== Glycerophospholipids in TFG-knockout versus wild-type mouse CH12 B lymphoma cells ==

TFG (Trk-fused gene) promotes autophagy flux, is induced as B cells become plasma cells, and supports survival of CH12 mouse B lymphoma cells. TFG-knockout and wild-type CH12 cell lines were grown in standard medium, and their glycerophospholipids (PC, PE, PI, PS, PG, PA) were measured by direct-infusion shotgun lipidomics. Phosphatidylglycerol is the precursor of cardiolipin, the signature lipid of the inner mitochondrial membrane.

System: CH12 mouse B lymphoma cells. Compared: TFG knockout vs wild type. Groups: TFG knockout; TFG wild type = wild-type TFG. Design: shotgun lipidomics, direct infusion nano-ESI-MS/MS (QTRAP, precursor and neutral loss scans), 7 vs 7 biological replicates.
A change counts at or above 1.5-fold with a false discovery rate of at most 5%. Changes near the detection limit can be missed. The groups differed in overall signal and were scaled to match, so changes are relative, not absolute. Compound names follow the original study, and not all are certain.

Of 140 compounds tested, 3 were higher and 2 lower in “TFG knockout” than in “TFG wild type”.

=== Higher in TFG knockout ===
PC 34:0: 3.2-fold, 7/7 agree, q=0.04; PG 32:0: 2.5-fold, 7/7 agree, q=0.04; PG 36:2: 2.1-fold, 7/7 agree, q=0.04.

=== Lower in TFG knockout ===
PI 36:1: 2.7-fold, 7/7 agree, q=0.04; PA 32:0: 2.1-fold, 7/7 agree, q=0.04.

Few species change, and two of the increases are phosphatidylglycerols (PG 32:0 and PG 36:2), which fits a link between TFG loss and mitochondrial lipid supply. The replicates in each group are repeat cultures of a single knockout line and a single wild-type line, so differences specific to those lines cannot be ruled out.